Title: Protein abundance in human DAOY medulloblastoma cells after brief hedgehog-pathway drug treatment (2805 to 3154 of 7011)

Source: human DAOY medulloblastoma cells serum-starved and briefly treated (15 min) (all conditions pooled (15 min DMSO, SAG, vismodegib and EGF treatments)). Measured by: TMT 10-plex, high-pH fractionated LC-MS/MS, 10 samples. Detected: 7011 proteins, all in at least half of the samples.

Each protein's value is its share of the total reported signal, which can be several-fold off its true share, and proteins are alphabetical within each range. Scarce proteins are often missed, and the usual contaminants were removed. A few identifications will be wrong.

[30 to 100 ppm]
• Aladin (AAAS)
• Acetoacetyl-CoA synthetase (AACS)
• Alpha- and gamma-adaptin-binding protein p34 (AAGAB)
• Multidrug resistance-associated protein 1 (ABCC1)
• Putative protein-lysine deacylase ABHD14B (ABHD14B)
• Abl interactor 1 (ABI1)
• Isobutyryl-CoA dehydrogenase, mitochondrial (ACAD8)
• Short/branched chain specific acyl-CoA dehydrogenase, mitochondrial (ACADSB)
• Acyl-CoA-binding domain-containing protein 7 (ACBD7)
• Beta-centractin (ACTR1B)
• Beta-adducin (ADD2)
• Actin filament-associated protein 1 (AFAP1)
• 1-acyl-sn-glycerol-3-phosphate acyltransferase alpha (AGPAT1)
• A-kinase anchor protein 8-like (AKAP8L)
• A-kinase anchor protein 9 (AKAP9)
• RAC-beta serine/threonine-protein kinase (AKT2)
• Anaphase-promoting complex subunit 7 (ANAPC7)
• Ankyrin repeat and KH domain-containing protein 1 (ANKHD1)
• Arfaptin-2 (ARFIP2)
• E3 ubiquitin-protein ligase ARIH2 (ARIH2)
• ADP-ribosylation factor-like protein 2 (ARL2)
• ADP-ribosylation factor-like protein 3 (ARL3)
• Armadillo repeat-containing protein 10 (ARMC10)
• Armadillo repeat-containing protein 8 (ARMC8)
• Arylsulfatase B (ARSB)
• Serine-protein kinase ATM (ATM)
• Plasma membrane calcium-transporting ATPase 1 (ATP2B1)
• V-type proton ATPase 116 kDa subunit a 1 (ATP6V0A1)
• V-type proton ATPase subunit H (ATP6V1H)
• Transcriptional regulator ATRX (ATRX)
• Beta-1,4-glucuronyltransferase 1 (B4GAT1)
• BAR/IMD domain-containing adapter protein 2-like 1 (BAIAP2L1)
• 2-oxoisovalerate dehydrogenase subunit beta, mitochondrial (BCKDHB)
• B-cell lymphoma/leukemia 10 (BCL10)
• Nucleosome-remodeling factor subunit BPTF (BPTF)
• Uncharacterized protein C11orf98 (C11orf98)
• Protein C10 (C12orf57)
• Carbonic anhydrase 3 (CA3)
• Calmodulin-regulated spectrin-associated protein 1 (CAMSAP1)
• Calpain-7 (CAPN7)
• Coiled-coil and C2 domain-containing protein 1A (CC2D1A)
• Coiled-coil domain-containing protein 137 (CCDC137)
• Coiled-coil domain-containing protein 25 (CCDC25)
• Girdin (CCDC88A)
• Cyclin-H (CCNH)
• Cyclin-L1 (CCNL1)
• Cyclin-T1 (CCNT1)
• CD81 antigen (CD81)
• Cdc42 effector protein 4 (CDC42EP4)
• Sororin (CDCA5)
• Cadherin-2 (CDH2)
• Chromodomain Y-like protein (CDYL)
• Centrosomal protein of 41 kDa (CEP41)
• Centrosomal protein 43 (CEP43)
• Cilia- and flagella-associated protein 47 (CFAP47)
• Chromatin assembly factor 1 subunit A (CHAF1A)
• Calcineurin B homologous protein 1 (CHP1)
• Protein capicua homolog (CIC)
• Citron Rho-interacting kinase (CIT)
• Methylosome subunit pICln (CLNS1A)
• Protein CMSS1 (CMSS1)
• Conserved oligomeric Golgi complex subunit 2 (COG2)
• COMM domain-containing protein 2 (COMMD2)
• COMM domain-containing protein 4 (COMMD4)
• COP9 signalosome complex subunit 7b (COPS7B)
• Carbamoyl-phosphate synthase [ammonia], mitochondrial (CPS1)
• Cleavage stimulation factor subunit 1 (CSTF1)
• C-terminal-binding protein 2 (CTBP2)
• Transcriptional repressor CTCF (CTCF)
• CTD small phosphatase-like protein 2 (CTDSPL2)
• Cullin-7 (CUL7)
• Protein CutA (CUTA)
• Homeobox protein cut-like 1 (CUX1)
• Acyl-CoA-binding protein (DBI)
• DDB1- and CUL4-associated factor 11 (DCAF11)
• N(G),N(G)-dimethylarginine dimethylaminohydrolase 1 (DDAH1)
• Probable ATP-dependent RNA helicase DDX20 (DDX20)
• ATP-dependent RNA helicase DDX55 (DDX55)
• Deoxyribose-phosphate aldolase (DERA)
• Dehydrogenase/reductase SDR family member 11 (DHRS11)
• ATP-dependent RNA helicase DHX29 (DHX29)
• Probable ATP-dependent RNA helicase DHX37 (DHX37)
• Putative ATP-dependent RNA helicase DHX57 (DHX57)
• Endoribonuclease Dicer (DICER1)
• DIS3-like exonuclease 2 (DIS3L2)
• Dynein axonemal assembly factor 10 (DNAAF10)
• DnaJ homolog subfamily B member 6 (DNAJB6)
• DNA (cytosine-5)-methyltransferase 3A (DNMT3A)
• Zinc finger protein ubi-d4 (DPF2)
• 2-(3-amino-3-carboxypropyl)histidine synthase subunit 1 (DPH1)
• 2-(3-amino-3-carboxypropyl)histidine synthase subunit 2 (DPH2)
• Dihydropyrimidinase-related protein 4 (DPYSL4)
• Segment polarity protein dishevelled homolog DVL-2 (DVL2)
• Nondiscriminating glutamyl-tRNA synthetase EARS2, mitochondrial (EARS2)
• Selenocysteine-specific elongation factor (EEFSEC)
• Peroxisomal bifunctional enzyme (EHHADH)
• Histone-lysine N-methyltransferase EHMT2 (EHMT2)
• Elongin-C (ELOC)
• Elongator complex protein 2 (ELP2)
• Elongator complex protein 4 (ELP4)
• Epoxide hydrolase 1 (EPHX1)
• General transcription and DNA repair factor IIH helicase/translocase subunit XPB (ERCC3)
• ERI1 exoribonuclease 3 (ERI3)
• Endoplasmic reticulum lectin 1 (ERLEC1)
• ESF1 homolog (ESF1)
• Exocyst complex component 4 (EXOC4)
• Exocyst complex component 8 (EXOC8)
• Exosome complex component RRP4 (EXOSC2)
• Fatty acid-binding protein, brain (FABP7)
• Ferrochelatase, mitochondrial (FECH)
• Tyrosine-protein kinase Fer (FER)
• Fibronectin type-III domain-containing protein 3A (FNDC3A)
• Protein FRG1 (FRG1)
• 2-amino-3-ketobutyrate coenzyme A ligase, mitochondrial (GCAT)
• Gem-associated protein 6 (GEMIN6)
• Cytokine-like nuclear factor N-PAC (GLYR1)
• Glia maturation factor beta (GMFB)
• Guanine nucleotide-binding protein subunit alpha-13 (GNA13)
• Guanine nucleotide-binding protein subunit beta-4 (GNB4)
• Golgin subfamily A member 7 (GOLGA7)
• Golgi integral membrane protein 4 (GOLIM4)
• G patch domain-containing protein 4 (GPATCH4)
• G-patch domain and KOW motifs-containing protein (GPKOW)
• G-rich sequence factor 1 (GRSF1)
• Maleylacetoacetate isomerase (GSTZ1)
• General transcription factor IIH subunit 1 (GTF2H1)
• Guanylate kinase (GUK1)
• Glycogen [starch] synthase, muscle (GYS1)
• E3 ubiquitin-protein ligase HECTD3 (HECTD3)
• Hypoxia-inducible factor 1-alpha inhibitor (HIF1AN)
• Hypoxanthine-guanine phosphoribosyltransferase (HPRT1)
• Immunoglobulin-binding protein 1 (IGBP1)
• Inhibitor of nuclear factor kappa-B kinase-interacting protein (IKBIP)
• Interleukin-13 receptor subunit alpha-2 (IL13RA2)
• U3 small nucleolar ribonucleoprotein protein IMP3 (IMP3)
• Ras GTPase-activating-like protein IQGAP3 (IQGAP3)
• Iron-sulfur cluster assembly enzyme ISCU (ISCU)
• Integrin alpha-3 (ITGA3)
• KH homology domain-containing protein 4 (KHDC4)
• Importin subunit alpha-3 (KPNA4)
• LIM domain-binding protein 1 (LDB1)
• Leucine-rich repeat-containing protein 1 (LRRC1)
• Lanosterol synthase (LSS)
• Putative RNA-binding protein Luc7-like 1 (LUC7L)
• Protein MAK16 homolog (MAK16)
• Mitochondrial assembly of ribosomal large subunit protein 1 (MALSU1)
• Dual specificity mitogen-activated protein kinase kinase 2 (MAP2K2)
• Dual specificity mitogen-activated protein kinase kinase 7 (MAP2K7)
• Methyl-CpG-binding domain protein 3 (MBD3)
• Muscleblind-like protein 1 (MBNL1)
• Methylcrotonoyl-CoA carboxylase subunit alpha, mitochondrial (MCCC1)
• Germinal-center associated nuclear protein (MCM3AP)
• Mediator of RNA polymerase II transcription subunit 17 (MED17)
• Mediator of RNA polymerase II transcription subunit 24 (MED24)
• tRNA (guanine-N(7)-)-methyltransferase (METTL1)
• eEF1A lysine and N-terminal methyltransferase (METTL13)
• Mitofusin-2 (MFN2)
• MICAL-like protein 1 (MICALL1)
• E3 ubiquitin-protein ligase makorin-2 (MKRN2)
• M-phase phosphoprotein 8 (MPHOSPH8)
• Myosin phosphatase Rho-interacting protein (MPRIP)
• rRNA methyltransferase 3, mitochondrial (MRM3)
• Large ribosomal subunit protein bL17m (MRPL17)
• Large ribosomal subunit protein bL20m (MRPL20)
• Large ribosomal subunit protein mL41 (MRPL41)
• Large ribosomal subunit protein mL42 (MRPL42)
• Large ribosomal subunit protein mL44 (MRPL44)
• Small ribosomal subunit protein mS23 (MRPS23)
• Large ribosomal subunit protein mL65 (MRPS30)
• Small ribosomal subunit protein mS33 (MRPS33)
• Methionine-R-sulfoxide reductase B3 (MSRB3)
• Bifunctional methylenetetrahydrofolate dehydrogenase/cyclohydrolase, mitochondrial (MTHFD2)
• Unconventional myosin-Vc (MYO5C)
• N-alpha-acetyltransferase 25, NatB auxiliary subunit (NAA25)
• Nicotinate phosphoribosyltransferase (NAPRT)
• Kinetochore protein NDC80 homolog (NDC80)
• NADH dehydrogenase [ubiquinone] 1 alpha subcomplex assembly factor 4 (NDUFAF4)
• NADH dehydrogenase [ubiquinone] iron-sulfur protein 5 (NDUFS5)
• Serine/threonine-protein kinase Nek6 (NEK6)
• Neudesin (NENF)
• Nucleolus and neural progenitor protein (NEPRO)
• NFU1 iron-sulfur cluster scaffold homolog, mitochondrial (NFU1)
• NF-X1-type zinc finger protein NFXL1 (NFXL1)
• Nuclear transcription factor Y subunit beta (NFYB)
• Protein NipSnap homolog 3A (NIPSNAP3A)
• NF-kappa-B-repressing factor (NKRF)
• Neurolysin, mitochondrial (NLN)
• 60S ribosomal export protein NMD3 (NMD3)
• Nucleoside diphosphate kinase A (NME1)
• NAD(P)H dehydrogenase [quinone] 1 (NQO1)
• Nucleoporin Nup37 (NUP37)
• Nuclear pore complex protein Nup85 (NUP85)
• tRNA N6-adenosine threonylcarbamoyltransferase (OSGEP)
• Proteasomal ATPase-associated factor 1 (PAAF1)
• Serine/threonine-protein kinase PAK 1 (PAK1)
• Pannexin-1 (PANX1)
• Protein mono-ADP-ribosyltransferase PARP14 (PARP14)
• PAX3- and PAX7-binding protein 1 (PAXBP1)
• Pterin-4-alpha-carbinolamine dehydratase 2 (PCBD2)
• Pericentriolar material 1 protein (PCM1)
• cGMP-specific 3',5'-cyclic phosphodiesterase (PDE5A)
• Phosphorylated adapter RNA export protein (PHAX)
• PHD finger protein 10 (PHF10)
• Phosphoinositide 3-kinase regulatory subunit 4 (PIK3R4)
• Phosphatidylinositol 5-phosphate 4-kinase type-2 alpha (PIP4K2A)
• Plasminogen receptor (KT) (PLGRKT)
• Polyamine-modulated factor 1 (PMF1)
• Podocalyxin (PODXL)
• Pogo transposable element with KRAB domain (POGK)
• Protein O-glucosyltransferase 2 (POGLUT2)
• DNA polymerase alpha catalytic subunit (POLA1)
• DNA-directed RNA polymerase II subunit RPB3 (POLR2C)
• DNA-directed RNA polymerases I, II, and III subunit RPABC2 (POLR2F)
• DNA-directed RNA polymerases I, II, and III subunit RPABC5 (POLR2L)
• Peptidyl-prolyl cis-trans isomerase-like 4 (PPIL4)
• Protein phosphatase 1B (PPM1B)
• Protoporphyrinogen oxidase (PPOX)
• Nuclear inhibitor of protein phosphatase 1 (PPP1R8)
• Serine/threonine-protein phosphatase 2A 56 kDa regulatory subunit epsilon isoform (PPP2R5E)
• 5'-AMP-activated protein kinase subunit gamma-1 (PRKAG1)
• Protein PRRC2A (PRRC2A)
• Protein PRRC2B (PRRC2B)
• Serine protease 23 (PRSS23)
• Proteasome inhibitor PI31 subunit (PSMF1)
• Polypyrimidine tract-binding protein 2 (PTBP2)
• Receptor-type tyrosine-protein phosphatase alpha (PTPRA)
• Pseudouridine-5'-phosphatase (PUDP)
• Queuine tRNA-ribosyltransferase catalytic subunit 1 (QTRT1)
• Rab GTPase-binding effector protein 2 (RABEP2)
• Rab GTPase-activating protein 1 (RABGAP1)
• Guanine nucleotide exchange factor MSS4 (RABIF)
• Rab-like protein 3 (RABL3)
• Ras-related protein Ral-B (RALB)
• Ran-binding protein 3 (RANBP3)
• Ras-related protein Rap-1A (RAP1A)
• Rap1 GTPase-GDP dissociation stimulator 1 (RAP1GDS1)
• Ras GTPase-activating protein 1 (RASA1)
• RNA-binding protein 3 (RBM3)
• RNA-binding protein 5 (RBM5)
• RNA-binding protein 7 (RBM7)
• RNA-binding motif protein, X-linked 2 (RBMX2)
• Mitochondrial Rho GTPase 2 (RHOT2)
• Regulator of microtubule dynamics protein 3 (RMDN3)
• E3 ubiquitin-protein ligase RNF220 (RNF220)
• RNA-binding protein with serine-rich domain 1 (RNPS1)
• Ribosomal RNA-processing protein 7 homolog A (RRP7A)
• Deoxynucleoside triphosphate triphosphohydrolase SAMHD1 (SAMHD1)
• Histone deacetylase complex subunit SAP30 (SAP30)
• Splicing factor, arginine/serine-rich 19 (SCAF1)
• SR-related and CTD-associated factor 4 (SCAF4)
• SR-related and CTD-associated factor 8 (SCAF8)
• Signal peptidase complex catalytic subunit SEC11A (SEC11A)
• Protein transport protein Sec24A (SEC24A)
• Protein transport protein Sec61 subunit beta (SEC61B)
• Protein transport protein Sec61 subunit gamma (SEC61G)
• Small EDRK-rich factor 2 (SERF2)
• Leukocyte elastase inhibitor (SERPINB1)
• Splicing factor 3B subunit 5 (SF3B5)
• SH3 domain-binding glutamic acid-rich-like protein 2 (SH3BGRL2)
• Nucleotide exchange factor SIL1 (SIL1)
• NAD-dependent protein deacylase sirtuin-5, mitochondrial (SIRT5)
• Superkiller complex protein 2 (SKIC2)
• Superkiller complex protein 3 (SKIC3)
• Superkiller complex protein 8 (SKIC8)
• SLAIN motif-containing protein 2 (SLAIN2)
• Mitochondrial dicarboxylate carrier (SLC25A10)
• Peroxisomal membrane protein PMP34 (SLC25A17)
• Mitochondrial adenyl nucleotide antiporter SLC25A25 (SLC25A25)
• Choline transporter-like protein 1 (SLC44A1)
• Sorting nexin-30 (SNX30)
• Transcription factor Sp1 (SP1)
• Sperm-associated antigen 7 (SPAG7)
• Cytospin-B (SPECC1)
• Cytospin-A (SPECC1L)
• Msx2-interacting protein (SPEN)
• Serine palmitoyltransferase 2 (SPTLC2)
• Sulfide:quinone oxidoreductase, mitochondrial (SQOR)
• Sterol regulatory element-binding protein 2 (SREBF2)
• Serum response factor-binding protein 1 (SRFBP1)
• SRSF protein kinase 1 (SRPK1)
• Protein SSXT (SS18)
• Signal transducing adapter molecule 2 (STAM2)
• STARD3 N-terminal-like protein (STARD3NL)
• Signal transducer and activator of transcription 6 (STAT6)
• Serine/threonine-protein kinase 26 (STK26)
• Striatin-3 (STRN3)
• Syntaxin-18 (STX18)
• ATP-dependent RNA helicase SUPV3L1, mitochondrial (SUPV3L1)
• Synaptojanin-2 (SYNJ2)
• Transforming acidic coiled-coil-containing protein 1 (TACC1)
• Transcription initiation factor TFIID subunit 6 (TAF6)
• TBC1 domain family member 13 (TBC1D13)
• TBC1 domain family member 15 (TBC1D15)
• Transcription elongation factor A protein-like 2 (TCEAL2)
• Transcription factor E2-alpha (TCF3)
• Telomeric repeat-binding factor 2 (TERF2)
• Dimethyladenosine transferase 2, mitochondrial (TFB2M)
• Nucleolysin TIAR (TIAL1)
• Mitochondrial import inner membrane translocase subunit Tim8 A (TIMM8A)
• Complex I assembly factor TIMMDC1, mitochondrial (TIMMDC1)
• Transducin-like enhancer protein 3 (TLE3)
• Transmembrane protein 11, mitochondrial (TMEM11)
• Transmembrane protein 237 (TMEM237)
• Transmembrane protein 263 (TMEM263)
• Proton-transporting V-type ATPase complex assembly regulator TMEM9 (TMEM9)
• Tropomodulin-2 (TMOD2)
• Tumor necrosis factor alpha-induced protein 8 (TNFAIP8)
• TRAF2 and NCK-interacting protein kinase (TNIK)
• Trinucleotide repeat-containing gene 6B protein (TNRC6B)
• Torsin-1A-interacting protein 2 (TOR1AIP2)
• Tumor protein D53 (TPD52L1)
• Trafficking protein particle complex subunit 8 (TRAPPC8)
• Tripartite motif-containing protein 26 (TRIM26)
• E3 ubiquitin-protein ligase TRIM33 (TRIM33)
• Thyroid receptor-interacting protein 11 (TRIP11)
• tRNA (guanine(26)-N(2))-dimethyltransferase (TRMT1)
• tRNA methyltransferase 10 homolog C (TRMT10C)
• Tetratricopeptide repeat protein 14 (TTC14)
• Tetratricopeptide repeat protein 28 (TTC28)
• Gamma-tubulin complex component 2 (TUBGCP2)
• Gamma-taxilin (TXLNG)
• Thioredoxin-like protein 4B (TXNL4B)
• Ubiquitin-like modifier-activating enzyme 7 (UBA7)
• Ubiquitin-conjugating enzyme E2 C (UBE2C)
• Ubiquitin/ISG15-conjugating enzyme E2 L6 (UBE2L6)
• Ubiquitin-conjugating enzyme E2 N (UBE2N)
• E3 ubiquitin-protein ligase UBR5 (UBR5)
• UBX domain-containing protein 1 (UBXN1)
• Uridine-cytidine kinase 1 (UCK1)
• Protein unc-119 homolog B (UNC119B)
• Regulator of nonsense transcripts 2 (UPF2)
• Ubiquitin carboxyl-terminal hydrolase 24 (USP24)
• Ubiquitin carboxyl-terminal hydrolase 28 (USP28)
• Vesicle-associated membrane protein 7 (VAMP7)
• Protein virilizer homolog (VIRMA)
• Intermembrane lipid transfer protein VPS13A (VPS13A)
• Vacuolar protein sorting-associated protein 28 homolog (VPS28)
• Vacuolar protein sorting-associated protein 72 homolog (VPS72)
• WW domain-binding protein 4 (WBP4)
• WD repeat-containing protein 36 (WDR36)
• Wolframin (WFS1)
• WD repeat domain phosphoinositide-interacting protein 2 (WIPI2)
• Protein Wnt-5a (WNT5A)
• Y-box-binding protein 3 (YBX3)
• ATP-dependent zinc metalloprotease YME1L1 (YME1L1)
• YTH domain-containing family protein 3 (YTHDF3)
• AN1-type zinc finger protein 1 (ZFAND1)
• MYND-type zinc finger-containing chromatin reader ZMYND8 (ZMYND8)
• E3 ubiquitin-protein ligase ZNF598 (ZNF598)
• Box C/D snoRNA protein 1 (ZNHIT6)